Title: TPD52, Tumor protein D52, Felis catus [A0ABI7W8N9]

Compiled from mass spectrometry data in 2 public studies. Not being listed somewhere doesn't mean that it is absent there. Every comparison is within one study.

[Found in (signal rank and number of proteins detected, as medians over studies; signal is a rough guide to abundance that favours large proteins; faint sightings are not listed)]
• brain	#320 of 1300 (1 study)
• renal cortex	#820 of 2600 (1 study)
• renal medulla	#840 of 2400 (1 study)